PC 28:0

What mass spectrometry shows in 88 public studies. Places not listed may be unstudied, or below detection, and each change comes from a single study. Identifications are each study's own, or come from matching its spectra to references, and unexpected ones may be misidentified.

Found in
blood plasma (Homo sapiens): 11 studies
blood serum (Homo sapiens): 6 studies
blood plasma (Mus musculus): 6 studies
kidney (Mus musculus): 3 studies
retina (Mus musculus): 3 studies
sciatic nerve (Mus musculus): 3 studies
head (Drosophila melanogaster): 2 studies
white adipose tissue (Homo sapiens): 2 studies
Huh-7 Lok cells (Homo sapiens): 2 studies
C2C12 cells (Mus musculus): 2 studies
brain (Mus musculus): 2 studies
bone marrow-derived macrophages (Mus musculus): 2 studies
heart (Mus musculus): 2 studies
lung airways (Mus musculus): 2 studies
lung (Mus musculus): 2 studies
feces (Mus musculus): 2 studies
eggs (Aedes albopictus): 1 study
follicular fluid (Bos taurus): 1 study
skeletal muscle (Danio rerio): 1 study
MDA-MB-468 cells (Homo sapiens): 1 study
SKOV3IP1 cells (Homo sapiens): 1 study
bronchoalveolar lavage fluid (Homo sapiens): 1 study
Huh7 cells (Homo sapiens): 1 study
subcutaneous adipose tissue (Homo sapiens): 1 study
GSC 8-11 cells (Homo sapiens): 1 study
pancreatic cyst fluid (Homo sapiens): 1 study
skeletal muscle (Homo sapiens): 1 study
muscle (Homo sapiens): 1 study
K562 cells (Homo sapiens): 1 study
iPSC-derived cardiomyocytes (Homo sapiens): 1 study
jejunum lumen (Homo sapiens): 1 study
prostate (Homo sapiens): 1 study
22Rv1 cells (Homo sapiens): 1 study
hepatocytes (Homo sapiens): 1 study
brain organoids (Homo sapiens): 1 study
HepG2 cells (Homo sapiens): 1 study
prostate cell lines (Homo sapiens): 1 study
HEK293T cells (Homo sapiens): 1 study
superior frontal grey matter (Homo sapiens): 1 study
superior frontal white matter (Homo sapiens): 1 study
superior parietal grey matter (Homo sapiens): 1 study
superior parietal white matter (Homo sapiens): 1 study
A375 cells (Homo sapiens): 1 study
MIA PaCa-2 cells (Homo sapiens): 1 study
frontal cortex (Homo sapiens): 1 study
blood (Homo sapiens): 1 study
foreskin fibroblasts (Homo sapiens with human cytomegalovirus): 1 study
HT-1080 cells (Homo sapiens): 1 study
adipocyte spheroids (Homo sapiens): 1 study
juvenile whole animal (Metacarcinus magister): 1 study
whole animal (Metacarcinus magister): 1 study
adrenal gland (Mus musculus): 1 study
brown adipose tissue (Mus musculus): 1 study
ear skin (Mus musculus): 1 study
small intestine (Mus musculus): 1 study
gastric antrum (Mus musculus): 1 study
gastric corpus (Mus musculus): 1 study
dorsal root ganglion (Mus musculus): 1 study
skeletal muscle (Mus musculus): 1 study
cecum (Mus musculus): 1 study
cecum (Mus musculus with Bacteroides thetaiotaomicron): 1 study
RAW264.7 cells (Mus musculus): 1 study
lung (Mus musculus with Mycobacterium tuberculosis): 1 study
liver (Mus musculus): 1 study
heart ventricle (Mus musculus): 1 study
blood serum (Mus musculus): 1 study
cerebral cortex (Mus musculus): 1 study
CD4+ T cells (Mus musculus): 1 study
CD8+ T cells (Mus musculus): 1 study
blood plasma (Rattus norvegicus): 1 study
supraspinatus muscle (Rattus norvegicus): 1 study
distal colon (Rattus norvegicus): 1 study
colon (Rattus norvegicus): 1 study
intestinal neoplasm (Rattus norvegicus): 1 study
blood serum (Rattus norvegicus): 1 study
hippocampus (Rattus norvegicus): 1 study
gastrocnemius muscle (Rattus norvegicus): 1 study
kidney (Rattus norvegicus): 1 study
lung (Rattus norvegicus): 1 study
liver (Rattus norvegicus): 1 study
brown adipose tissue (Rattus norvegicus): 1 study
white adipose tissue (Rattus norvegicus): 1 study
cultured cells (Trypanosoma brucei brucei): 1 study

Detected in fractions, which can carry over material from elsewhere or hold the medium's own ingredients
culture medium (Cricetulus griseus): 1 study
skeletal muscle, mitochondria (Homo sapiens): 1 study
frontal cortex, extracellular vesicles (Homo sapiens): 1 study
gastric antrum, isolated glands (Mus musculus): 1 study
gastric corpus, isolated glands (Mus musculus): 1 study
RAW264.7 cells, dense microsomes (Mus musculus): 1 study
RAW264.7 cells, mitochondria (Mus musculus): 1 study
RAW264.7 cells, nucleus (Mus musculus): 1 study
RAW264.7 cells, plasma membrane (Mus musculus): 1 study
skeletal muscle, mitochondria (Mus musculus): 1 study
kidney cortex, mitochondria (Rattus norvegicus): 1 study

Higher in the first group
saturated fat diet (4 weeks) vs baseline — blood plasma from adult women — 2.8-fold (n=7)
high-fat diet vs control diet, at 16 weeks — blood plasma of male C57BL/6 mice — 2.7-fold (n=10)
lauric acid-rich diet vs normal chow, both with vehicle — plasma of female mice with experimental autoimmune encephalomyelitis — 320-fold (n=9)
low vs high oleic acid diet, both with vehicle — blood plasma of B16F10 melanoma-bearing C57BL/6 mice — 14-fold (n=6)
DHA vs vehicle control — C2C12 myoblast cells cultured in high-glucose DMEM with 10% fetal calf serum, bulk lipid extracts — 1.7-fold (n=3)
high-cellulose purified diet with 1.9% inulin vs low-fiber purified diet, both with anti-PD-1 — feces of female C57BL/6J mice bearing subcutaneous tumors — 3.3-fold (n=6)
high-cellulose purified diet with 8% inulin vs low-fiber purified diet, both with anti-PD-1 — feces of female C57BL/6J mice bearing subcutaneous tumors — 4.8-fold (n=6)
12 weeks after Mycobacterium tuberculosis infection vs uninfected — lung of adult female BALB/c mice — 1.8-fold (n=5)

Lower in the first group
1 month vs baseline on the Ornish diet — plasma of obese postmenopausal breast cancer survivors on the Ornish diet weight-loss program — 3.2-fold (n=10)
1 month vs baseline on the South Beach diet — plasma of obese postmenopausal breast cancer survivors on the South Beach diet weight-loss program — 2.7-fold (n=10)
pancreatic cancer vs healthy — human blood plasma — 1.9-fold (n=104)
Th17 conditions vs no added cytokines, wild type — in vitro differentiated CD4+ T cells from wild-type C57BL/6 mice — 1.8-fold (n=3)
Pgd knockout vs Pgd flox/flox control — activated splenic CD8+ T cells from mice, cultured 24 h with anti-CD3, anti-CD28 and IL-2 — 4.1-fold (n=3)
grain-based chow vs low-fiber purified diet, both with anti-PD-1 — feces of female C57BL/6J mice bearing subcutaneous tumors — 7.2-fold (n=6)
fatty acid-enriched medium vs untreated — cultured primary human hepatocytes — 4.3-fold (n=4)
1000 nM methotrexate (24 h) vs vehicle — human K562 cells — 3.5-fold (n=10)
naphthalene (24 h) vs control — microdissected lung conducting airways of female mice — 2-fold (n=6)